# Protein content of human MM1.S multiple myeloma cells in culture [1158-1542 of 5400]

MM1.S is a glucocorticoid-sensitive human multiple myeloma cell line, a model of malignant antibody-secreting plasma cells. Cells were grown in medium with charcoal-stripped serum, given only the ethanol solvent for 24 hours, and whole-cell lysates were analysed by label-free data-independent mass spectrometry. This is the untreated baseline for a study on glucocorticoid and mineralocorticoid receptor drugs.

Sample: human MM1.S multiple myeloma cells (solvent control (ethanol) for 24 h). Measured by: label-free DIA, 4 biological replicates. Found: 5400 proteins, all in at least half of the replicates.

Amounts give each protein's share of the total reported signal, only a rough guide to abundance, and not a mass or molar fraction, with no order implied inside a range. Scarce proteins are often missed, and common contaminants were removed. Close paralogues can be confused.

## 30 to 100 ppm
gene	accession	name
ABHD14B	Q96IU4	Putative protein-lysine deacylase ABHD14B
ACAD9	Q9H845	Complex I assembly factor ACAD9, mitochondrial
ACOT13	Q9NPJ3	Acyl-coenzyme A thioesterase 13
ACSS1	Q9NUB1	Acetyl-coenzyme A synthetase 2-like, mitochondrial
ADAM10	O14672	Disintegrin and metalloproteinase domain-containing protein 10
ADD1	P35611	Alpha-adducin
AFTPH	Q6ULP2	Aftiphilin
AGK	Q53H12	Acylglycerol kinase, mitochondrial
AGMAT	Q9BSE5	Guanidino acid hydrolase, mitochondrial
AGPS	O00116	Alkyldihydroxyacetonephosphate synthase, peroxisomal
ALDH16A1	Q8IZ83	Aldehyde dehydrogenase family 16 member A1
ALDH1B1	P30837	Aldehyde dehydrogenase X, mitochondrial
ALG2	Q9H553	Alpha-1,3/1,6-mannosyltransferase ALG2
ANKEF1	Q9NU02	Ankyrin repeat and EF-hand domain-containing protein 1
AP2A1	O95782	AP-2 complex subunit alpha-1
AP2B1/AP1B1	P63010	AP-2 complex subunit beta
AP2M1	Q96CW1	AP-2 complex subunit mu
AP2S1	P53680	AP-2 complex subunit sigma
APEX1	P27695	DNA repair nuclease/redox regulator APEX1
APOL2	Q9BQE5	Apolipoprotein L2
ARF5	P84085	ADP-ribosylation factor 5
ARHGAP17	Q68EM7	Rho GTPase-activating protein 17
ARHGAP4	P98171	Rho GTPase-activating protein 4
ARHGEF1	Q92888	Rho guanine nucleotide exchange factor 1
ARMC6	Q6NXE6	Armadillo repeat-containing protein 6
ARMCX3	Q9UH62	Armadillo repeat-containing X-linked protein 3
ASNS	P08243	Asparagine synthetase [glutamine-hydrolyzing]
ATAD3A	Q9NVI7	ATPase family AAA domain-containing protein 3A
ATAD3C/ATAD3B/ATAD3A	Q5T2N8	ATPase family AAA domain-containing protein 3C
ATL2	Q8NHH9	Atlastin-2
ATP2B4	P23634	Plasma membrane calcium-transporting ATPase 4
ATP5PB	P24539	ATP synthase peripheral stalk subunit b, mitochondrial
ATP5PF	P18859	ATP synthase peripheral stalk subunit F6, mitochondrial
ATP6V1D	Q9Y5K8	V-type proton ATPase subunit D
ATXN10	Q9UBB4	Ataxin-10
ATXN2L	Q8WWM7	Ataxin-2-like protein
AUH	Q13825	Methylglutaconyl-CoA hydratase, mitochondrial
BCL2L1	Q07817	Bcl-2-like protein 1
BIN2	Q9UBW5	Bridging integrator 2
BOP1	Q14137	Ribosome biogenesis protein BOP1
BPNT1	O95861	3'(2'),5'-bisphosphate nucleotidase 1
BRIX1	Q8TDN6	Ribosome biogenesis protein BRX1 homolog
BTF3	P20290	Transcription factor BTF3
BUD31	P41223	Protein BUD31 homolog
BYSL	Q13895	Bystin
C11orf54	Q9H0W9	Ester hydrolase C11orf54
C19orf53	Q9UNZ5	Leydig cell tumor 10 kDa protein homolog
CASP1	P29466	Caspase-1
CASP6	P55212	Caspase-6
CAST	P20810	Calpastatin
CAT	P04040	Catalase
CBR3	O75828	Carbonyl reductase [NADPH] 3
CBX5	P45973	Chromobox protein homolog 5
CD2AP	Q9Y5K6	CD2-associated protein
CDKAL1	Q5VV42	Threonylcarbamoyladenosine tRNA methylthiotransferase
CERS2	Q96G23	Ceramide synthase 2
CFAP47	Q6ZTR5	Cilia- and flagella-associated protein 47
CHCHD2	Q9Y6H1	Coiled-coil-helix-coiled-coil-helix domain-containing protein 2
CHID1	Q9BWS9	Chitinase domain-containing protein 1
CLIC2	O15247	Chloride intracellular channel protein 2
CLIP1	P30622	CAP-Gly domain-containing linker protein 1
CLN6	Q9NWW5	Ceroid-lipofuscinosis neuronal protein 6
CLNS1A	P54105	Methylosome subunit pICln
COMTD1	Q86VU5	Catechol O-methyltransferase domain-containing protein 1
COPB1	P53618	Coatomer subunit beta
COPE	O14579	Coatomer subunit epsilon
COPS4	Q9BT78	COP9 signalosome complex subunit 4
COPZ1	P61923	Coatomer subunit zeta-1
COX20	Q5RI15	Cytochrome c oxidase assembly protein COX20, mitochondrial
COX6B1	P14854	Cytochrome c oxidase subunit 6B1
COX6C	P09669	Cytochrome c oxidase subunit 6C
COX7A2	P14406	Cytochrome c oxidase subunit 7A2, mitochondrial
CPNE3	O75131	Copine-3
CREB1/ATF1	P16220	Cyclic AMP-responsive element-binding protein 1
CSNK2A1	P68400	Casein kinase II subunit alpha
CSTF3	Q12996	Cleavage stimulation factor subunit 3
CTNNBL1	Q8WYA6	Beta-catenin-like protein 1
CTSC	P53634	Dipeptidyl peptidase 1
CUL4B	Q13620	Cullin-4B
CUTC	Q9NTM9	Copper homeostasis protein cutC homolog
CYB5B	O43169	Cytochrome b5 type B
CYFIP1/CYFIP2	Q7L576	Cytoplasmic FMR1-interacting protein 1
DARS2	Q6PI48	Aspartate--tRNA ligase, mitochondrial
DCPS	Q96C86	m7GpppX diphosphatase
DCTN1	Q14203	Dynactin subunit 1
DCTN4	Q9UJW0	Dynactin subunit 4
DCTPP1	Q9H773	dCTP pyrophosphatase 1
DDB2	Q92466	DNA damage-binding protein 2
DDX19A	Q9NUU7	ATP-dependent RNA helicase DDX19A
DDX23	Q9BUQ8	Probable ATP-dependent RNA helicase DDX23
DLG1	Q12959	Disks large homolog 1
DNAJA1	P31689	DnaJ homolog subfamily A member 1
DNAJB1	P25685	DnaJ homolog subfamily B member 1
DNAJC7	Q99615	DnaJ homolog subfamily C member 7
DNMT1	P26358	DNA (cytosine-5)-methyltransferase 1
DNPEP	Q9ULA0	Aspartyl aminopeptidase
DOHH	Q9BU89	Deoxyhypusine hydroxylase
DRAP1	Q14919	Dr1-associated corepressor
DTYMK	P23919	Thymidylate kinase
DUSP12	Q9UNI6	Dual specificity protein phosphatase 12
DUSP23	Q9BVJ7	Dual specificity protein phosphatase 23
DYNC1H1	Q14204	Cytoplasmic dynein 1 heavy chain 1
ECPAS	Q5VYK3	Proteasome adapter and scaffold protein ECM29
EDC4	Q6P2E9	Enhancer of mRNA-decapping protein 4
EDF1	O60869	Endothelial differentiation-related factor 1
EHD1	Q9H4M9	EH domain-containing protein 1
EIF2A	Q9BY44	Eukaryotic translation initiation factor 2A
EIF3I	Q13347	Eukaryotic translation initiation factor 3 subunit I
ELOC	Q15369	Elongin-C
ENDOG	Q14249	Endonuclease G, mitochondrial
ERAP1	Q9NZ08	Endoplasmic reticulum aminopeptidase 1
ESYT1	Q9BSJ8	Extended synaptotagmin-1
ESYT2	A0FGR8	Extended synaptotagmin-2
FAH	P16930	Fumarylacetoacetase
FAM136A	Q96C01	Protein FAM136A
FECH	P22830	Ferrochelatase, mitochondrial
FHL1	Q13642	Four and a half LIM domains protein 1
FHOD1	Q9Y613	FH1/FH2 domain-containing protein 1
FLII	Q13045	Protein flightless-1 homolog
FLOT1	O75955	Flotillin-1
FOXO3	O43524	Forkhead box protein O3
FUS	P35637	RNA-binding protein FUS
G3BP2	Q9UN86	Ras GTPase-activating protein-binding protein 2
GADD45GIP1	Q8TAE8	Large ribosomal subunit protein mL64
GAR1	Q9NY12	H/ACA ribonucleoprotein complex subunit 1
GARS1	P41250	Glycine--tRNA ligase
GATAD2A	Q86YP4	Transcriptional repressor p66-alpha
GCC2	Q8IWJ2	GRIP and coiled-coil domain-containing protein 2
GCDH	Q92947	Glutaryl-CoA dehydrogenase, mitochondrial
GDI1	P31150	Rab GDP dissociation inhibitor alpha
GLCCI1	Q86VQ1	Glucocorticoid-induced transcript 1 protein
GMPPA	Q96IJ6	Mannose-1-phosphate guanylyltransferase regulatory subunit alpha
GNA13	Q14344	Guanine nucleotide-binding protein subunit alpha-13
GNAI3	P08754	Guanine nucleotide-binding protein G(i) subunit alpha-3
GNAS	P63092	Guanine nucleotide-binding protein G(s) subunit alpha isoforms short
GRB2	P62993	Growth factor receptor-bound protein 2
GRWD1	Q9BQ67	Glutamate-rich WD repeat-containing protein 1
GSPT1/GSPT2	P15170	Eukaryotic peptide chain release factor GTP-binding subunit ERF3A
GSS	P48637	Glutathione synthetase
GTPBP1	O00178	GTP-binding protein 1
GTPBP4	Q9BZE4	GTP-binding protein 4
GYS1	P13807	Glycogen [starch] synthase, muscle
HDGFL2	Q7Z4V5	Hepatoma-derived growth factor-related protein 2
HEXB	P07686	Beta-hexosaminidase subunit beta
HGH1	Q9BTY7	Protein HGH1 homolog
HIBADH	P31937	3-hydroxyisobutyrate dehydrogenase, mitochondrial
HLA-H/HLA-A	P01893	Putative HLA class I histocompatibility antigen, alpha chain H
HMGCS1	Q01581	Hydroxymethylglutaryl-CoA synthase, cytoplasmic
HNRNPH2	P55795	Heterogeneous nuclear ribonucleoprotein H2
HSPA13	P48723	Heat shock 70 kDa protein 13
HTATSF1	O43719	17S U2 SnRNP complex component HTATSF1
HYPK	Q9NX55	Huntingtin-interacting protein K
IARS2	Q9NSE4	Isoleucine--tRNA ligase, mitochondrial
IDH3B	O43837	Isocitrate dehydrogenase [NAD] subunit beta, mitochondrial
IDH3G	P51553	Isocitrate dehydrogenase [NAD] subunit gamma, mitochondrial
ILVBL	A1L0T0	2-hydroxyacyl-CoA lyase 2
IMP3	Q9NV31	U3 small nucleolar ribonucleoprotein protein IMP3
IPO5	O00410	Importin-5
ISCU	Q9H1K1	Iron-sulfur cluster assembly enzyme ISCU
IST1	P53990	IST1 homolog
KIF5B	P33176	Kinesin-1 heavy chain
KTN1	Q86UP2	Kinectin
KYAT3	Q6YP21	Kynurenine--oxoglutarate transaminase 3
LAMP2	P13473	Lysosome-associated membrane glycoprotein 2
LAMTOR1	Q6IAA8	Ragulator complex protein LAMTOR1
LBR	Q14739	Delta(14)-sterol reductase LBR
LIG1	P18858	DNA ligase 1
LIG3	P49916	DNA ligase 3
LIMA1	Q9UHB6	LIM domain and actin-binding protein 1
LIME1	Q9H400	Lck-interacting transmembrane adapter 1
LMAN2	Q12907	Vesicular integral-membrane protein VIP36
LSM1	O15116	U6 snRNA-associated Sm-like protein LSm1
LSM3	P62310	U6 snRNA-associated Sm-like protein LSm3
LSM6	P62312	U6 snRNA-associated Sm-like protein LSm6
LUC7L3	O95232	Luc7-like protein 3
LYAR	Q9NX58	Cell growth-regulating nucleolar protein
MAN2A1	Q16706	Alpha-mannosidase 2
MBNL1	Q9NR56	Muscleblind-like protein 1
MCCC2	Q9HCC0	Methylcrotonoyl-CoA carboxylase beta chain, mitochondrial
MEF2C	Q06413	Myocyte-specific enhancer factor 2C
MESD	Q14696	LRP chaperone MESD
METAP2	P50579	Methionine aminopeptidase 2
METTL1	Q9UBP6	tRNA (guanine-N(7)-)-methyltransferase
MIA2	Q96PC5	Melanoma inhibitory activity protein 2
MMUT	P22033	Methylmalonyl-CoA mutase, mitochondrial
MOGS	Q13724	Mannosyl-oligosaccharide glucosidase
MRPL22	Q9NWU5	Large ribosomal subunit protein uL22m
MRPL43	Q8N983	Large ribosomal subunit protein mL43
MRPL49	Q13405	Large ribosomal subunit protein mL49
MRPL53	Q96EL3	Large ribosomal subunit protein mL53
MRPL55	Q7Z7F7	Large ribosomal subunit protein mL55
MRPL9	Q9BYD2	Large ribosomal subunit protein bL9m
MRPS15	P82914	Small ribosomal subunit protein uS15m
MRPS16	Q9Y3D3	Small ribosomal subunit protein bS16m
MRPS17	Q9Y2R5	Small ribosomal subunit protein uS17m
MRPS22	P82650	Small ribosomal subunit protein mS22
MRPS23	Q9Y3D9	Small ribosomal subunit protein mS23
MRPS26	Q9BYN8	Small ribosomal subunit protein mS26
MRPS33	Q9Y291	Small ribosomal subunit protein mS33
MRPS6	P82932	Small ribosomal subunit protein bS6m
MRPS7	Q9Y2R9	Small ribosomal subunit protein uS7m
MRRF	Q96E11	Ribosome-recycling factor, mitochondrial
MSH2	P43246	DNA mismatch repair protein Msh2
MTAP	Q13126	S-methyl-5'-thioadenosine phosphorylase
MTDH	Q86UE4	Protein LYRIC
MTHFD1L	Q6UB35	Monofunctional C1-tetrahydrofolate synthase, mitochondrial
MYBBP1A	Q9BQG0	Myb-binding protein 1A
MYG1	Q9HB07	MYG1 exonuclease
MYO18A	Q92614	Unconventional myosin-XVIIIa
NAA15	Q9BXJ9	N-alpha-acetyltransferase 15, NatA auxiliary subunit
NAE1	Q13564	NEDD8-activating enzyme E1 regulatory subunit
NAXD	Q8IW45	ATP-dependent (S)-NAD(P)H-hydrate dehydratase
NCBP2	P52298	Nuclear cap-binding protein subunit 2
NCLN	Q969V3	BOS complex subunit NCLN
NCSTN	Q92542	Nicastrin
NDRG1	Q92597	Protein NDRG1
NDRG3	Q9UGV2	Protein NDRG3
NDUFAF7	Q7L592	Protein arginine methyltransferase NDUFAF7, mitochondrial
NDUFB4	O95168	NADH dehydrogenase [ubiquinone] 1 beta subcomplex subunit 4
NDUFB6	O95139	NADH dehydrogenase [ubiquinone] 1 beta subcomplex subunit 6
NDUFC2	O95298	NADH dehydrogenase [ubiquinone] 1 subunit C2
NHP2	Q9NX24	H/ACA ribonucleoprotein complex subunit 2
NIBAN2	Q96TA1	Protein Niban 2
NIFK	Q9BYG3	MKI67 FHA domain-interacting nucleolar phosphoprotein
NIT2	Q9NQR4	Omega-amidase NIT2
NTPCR	Q9BSD7	Cancer-related nucleoside-triphosphatase
NUDT21	O43809	Cleavage and polyadenylation specificity factor subunit 5
NUP133	Q8WUM0	Nuclear pore complex protein Nup133
NUP214	P35658	Nuclear pore complex protein Nup214
NUP88	Q99567	Nuclear pore complex protein Nup88
OCIAD1	Q9NX40	OCIA domain-containing protein 1
OSBP	P22059	Oxysterol-binding protein 1
PABPN1	Q86U42	Polyadenylate-binding protein 2
PBDC1	Q9BVG4	Protein PBDC1
PCMT1	P22061	Protein-L-isoaspartate(D-aspartate) O-methyltransferase
PDAP1	Q13442	28 kDa heat- and acid-stable phosphoprotein
PDCD11	Q14690	Protein RRP5 homolog
PDE12	Q6L8Q7	2',5'-phosphodiesterase 12
PDIA5	Q14554	Protein disulfide-isomerase A5
PDXDC1	Q6P996	Pyridoxal-dependent decarboxylase domain-containing protein 1
PES1	O00541	Pescadillo homolog
PFDN4	Q9NQP4	Prefoldin subunit 4
PGLS	O95336	6-phosphogluconolactonase
PGM2	Q96G03	Phosphopentomutase
PHF5A	Q7RTV0	PHD finger-like domain-containing protein 5A
PHF6	Q8IWS0	PHD finger protein 6
PIN1	Q13526	Peptidyl-prolyl cis-trans isomerase NIMA-interacting 1
PIN4	Q9Y237	Peptidyl-prolyl cis-trans isomerase NIMA-interacting 4
PITRM1	Q5JRX3	Presequence protease, mitochondrial
PKP2	Q99959	Plakophilin-2
PLPBP	O94903	Pyridoxal phosphate homeostasis protein
PLS1	Q14651	Plastin-1
PMM2	O15305	Phosphomannomutase 2
PMVK	Q15126	Phosphomevalonate kinase
PNKP	Q96T60	Bifunctional polynucleotide phosphatase/kinase
PNP	P00491	Purine nucleoside phosphorylase
PNPO	Q9NVS9	Pyridoxine-5'-phosphate oxidase
PODXL	O00592	Podocalyxin
POLDIP2	Q9Y2S7	Polymerase delta-interacting protein 2
POLE3	Q9NRF9	DNA polymerase epsilon subunit 3
POLR1G	O15446	DNA-directed RNA polymerase I subunit RPA34
POLR2L	P62875	DNA-directed RNA polymerases I, II, and III subunit RPABC5
PPID	Q08752	Peptidyl-prolyl cis-trans isomerase D
PPIE	Q9UNP9	Peptidyl-prolyl cis-trans isomerase E
PPIL1	Q9Y3C6	Peptidyl-prolyl cis-trans isomerase-like 1
PPP1R7	Q15435	Protein phosphatase 1 regulatory subunit 7
PPP5C	P53041	Serine/threonine-protein phosphatase 5
PREP	P48147	Prolyl endopeptidase
PRKD2	Q9BZL6	Serine/threonine-protein kinase D2
PRPF31	Q8WWY3	U4/U6 small nuclear ribonucleoprotein Prp31
PRPF4	O43172	U4/U6 small nuclear ribonucleoprotein Prp4
PRPF40A	O75400	Pre-mRNA-processing factor 40 homolog A
PRRC2A	P48634	Protein PRRC2A
PSAT1	Q9Y617	Phosphoserine aminotransferase
PSMA3	P25788	Proteasome subunit alpha type-3
PSMD10	O75832	26S proteasome non-ATPase regulatory subunit 10
PSMD12	O00232	26S proteasome non-ATPase regulatory subunit 12
PSMD14	O00487	26S proteasome non-ATPase regulatory subunit 14
PSMD2	Q13200	26S proteasome non-ATPase regulatory subunit 2
PSMD3	O43242	26S proteasome non-ATPase regulatory subunit 3
PSMF1	Q92530	Proteasome inhibitor PI31 subunit
PUM2	Q8TB72	Pumilio homolog 2
RAB14	P61106	Ras-related protein Rab-14
RAB5B	P61020	Ras-related protein Rab-5B
RABEP1	Q15276	Rab GTPase-binding effector protein 1
RAC3/RAC1	P60763	Ras-related C3 botulinum toxin substrate 3
RAD50	Q92878	DNA repair protein RAD50
RANBP2	P49792	E3 SUMO-protein ligase RanBP2
RAVER1	Q8IY67	Ribonucleoprotein PTB-binding 1
RBM12	Q9NTZ6	RNA-binding protein 12
RBM17	Q96I25	Splicing factor 45
RBM22	Q9NW64	Pre-mRNA-splicing factor RBM22
RBM25	P49756	RNA-binding protein 25
RBM4B/RBM4	Q9BQ04	RNA-binding protein 4B
RCC1	P18754	Regulator of chromosome condensation
REEP4	Q9H6H4	Receptor expression-enhancing protein 4
RELB	Q01201	Transcription factor RelB
REXO2	Q9Y3B8	Oligoribonuclease, mitochondrial
RFC2	P35250	Replication factor C subunit 2
RHOG	P84095	Rho-related GTP-binding protein RhoG
RMDN3	Q96TC7	Regulator of microtubule dynamics protein 3
RNF20	Q5VTR2	E3 ubiquitin-protein ligase BRE1A
RNMT	O43148	mRNA cap guanine-N(7) methyltransferase
RPA1	P27694	Replication protein A 70 kDa DNA-binding subunit
RPRD1B	Q9NQG5	Regulation of nuclear pre-mRNA domain-containing protein 1B
RRP12	Q5JTH9	RRP12-like protein
RRP1B	Q14684	Ribosomal RNA processing protein 1 homolog B
SACM1L	Q9NTJ5	Phosphatidylinositol-3-phosphatase SAC1
SAMHD1	Q9Y3Z3	Deoxynucleoside triphosphate triphosphohydrolase SAMHD1
SAPCD2	Q86UD0	Suppressor APC domain-containing protein 2
SART3	Q15020	Spliceosome associated factor 3, U4/U6 recycling protein
SDF2	Q99470	Stromal cell-derived factor 2
SDF2L1	Q9HCN8	Stromal cell-derived factor 2-like protein 1
SEC11A	P67812	Signal peptidase complex catalytic subunit SEC11A
SEC13	P55735	Protein SEC13 homolog
SEC16A	O15027	Protein transport protein Sec16A
SEC24A	O95486	Protein transport protein Sec24A
SEC61B	P60468	Protein transport protein Sec61 subunit beta
SELPLG	Q14242	P-selectin glycoprotein ligand 1
SEPTIN2	Q15019	Septin-2
SERPINB6	P35237	Serpin B6
SF3A3	Q12874	Splicing factor 3A subunit 3
SF3B1	O75533	Splicing factor 3B subunit 1
SFXN2	Q96NB2	Sideroflexin-2
SGTA	O43765	Small glutamine-rich tetratricopeptide repeat-containing protein alpha
SH3BGRL	O75368	Adapter SH3BGRL
SHC1	P29353	SHC-transforming protein 1
SLC1A4	P43007	Neutral amino acid transporter A
SLC25A24	Q6NUK1	Mitochondrial adenyl nucleotide antiporter SLC25A24
SLC35A4	L0R6Q1	SLC35A4 upstream open reading frame protein
SMAD2	Q15796	Mothers against decapentaplegic homolog 2
SMARCA5	O60264	SWI/SNF-related matrix-associated actin-dependent regulator of chromatin subfamily A member 5
SMARCE1	Q969G3	SWI/SNF-related matrix-associated actin-dependent regulator of chromatin subfamily E member 1
SMN1	Q16637	Survival motor neuron protein
SMU1	Q2TAY7	WD40 repeat-containing protein SMU1
SNAP29	O95721	Synaptosomal-associated protein 29
SNRNP200	O75643	U5 small nuclear ribonucleoprotein 200 kDa helicase
SNRPA1	P09661	U2 small nuclear ribonucleoprotein A'
SNRPF	P62306	Small nuclear ribonucleoprotein F
SPTLC1	O15269	Serine palmitoyltransferase 1
SRI	P30626	Sorcin
SRP68	Q9UHB9	Signal recognition particle subunit SRP68
SRPRB	Q9Y5M8	Signal recognition particle receptor subunit beta
SSR1	P43307	Translocon-associated protein subunit alpha
SSR4	P51571	Translocon-associated protein subunit delta
STK26	Q9P289	Serine/threonine-protein kinase 26
STRBP	Q96SI9	Spermatid perinuclear RNA-binding protein
STT3B	Q8TCJ2	Dolichyl-diphosphooligosaccharide--protein glycosyltransferase subunit STT3B
STUB1	Q9UNE7	E3 ubiquitin-protein ligase CHIP
STX17	P56962	Syntaxin-17
SUPT5H	O00267	Transcription elongation factor SPT5
TECR	Q9NZ01	Very-long-chain enoyl-CoA reductase
TESC	Q96BS2	Calcineurin B homologous protein 3
THOC3	Q96J01	THO complex subunit 3
THOP1	P52888	Thimet oligopeptidase
TIMM50	Q3ZCQ8	Mitochondrial import inner membrane translocase subunit TIM50
TIMM8B	Q9Y5J9	Mitochondrial import inner membrane translocase subunit Tim8 B
TMED10	P49755	Transmembrane emp24 domain-containing protein 10
TMED9	Q9BVK6	Transmembrane emp24 domain-containing protein 9
TMEM263	Q8WUH6	Transmembrane protein 263
TMX3	Q96JJ7	Protein disulfide-isomerase TMX3
TOLLIP	Q9H0E2	Toll-interacting protein
TOR1AIP1	Q5JTV8	Torsin-1A-interacting protein 1
TOX4	O94842	TOX high mobility group box family member 4
TRADD	Q15628	Tumor necrosis factor receptor type 1-associated DEATH domain protein
TTLL12	Q14166	Tubulin--tyrosine ligase-like protein 12
TXNDC12	O95881	Thioredoxin domain-containing protein 12
UBA3	Q8TBC4	NEDD8-activating enzyme E1 catalytic subunit
UBAP2L	Q14157	Ubiquitin-associated protein 2-like
UBL5	Q9BZL1	Ubiquitin-like protein 5
UBLCP1	Q8WVY7	Ubiquitin-like domain-containing CTD phosphatase 1
UBQLN4	Q9NRR5	Ubiquilin-4
UCHL3	P15374	Ubiquitin carboxyl-terminal hydrolase isozyme L3
UFD1	Q92890	Ubiquitin recognition factor in ER-associated degradation protein 1
UQCRB	P14927	Cytochrome b-c1 complex subunit 7
USP7	Q93009	Ubiquitin carboxyl-terminal hydrolase 7
VAMP8	Q9BV40	Vesicle-associated membrane protein 8
VAT1	Q99536	Synaptic vesicle membrane protein VAT-1 homolog
VRK1	Q99986	Serine/threonine-protein kinase VRK1
VTA1	Q9NP79	Vacuolar protein sorting-associated protein VTA1 homolog
WAS	P42768	Actin nucleation-promoting factor WAS
XRN2	Q9H0D6	5'-3' exoribonuclease 2
ZC3H11A	O75152	Zinc finger CCCH domain-containing protein 11A
ZC3H15	Q8WU90	Zinc finger CCCH domain-containing protein 15
ZNF622	Q969S3	Cytoplasmic 60S subunit biogenesis factor ZNF622